Q8SCR1, PHIKZ251, Pseudomonas phage phiKZ

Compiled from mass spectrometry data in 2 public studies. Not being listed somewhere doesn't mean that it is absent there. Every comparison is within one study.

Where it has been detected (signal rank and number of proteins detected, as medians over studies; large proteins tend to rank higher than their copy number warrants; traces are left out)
- cultured cells (Pseudomonas aeruginosa with Pseudomonas phage phiKZ) [no. 1500 of 3000 (2 studies, 850 to 2200)]

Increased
- Pseudomonas aeruginosa cells grown in culture; phiKZ infection (5 min) vs uninfected, without Juk: 5.3× (n=3)

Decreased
- Pseudomonas aeruginosa cells grown in culture; Juk-expressing vs Juk-lacking cells, both infected with phiKZ for 5 min: 2.9× (n=3)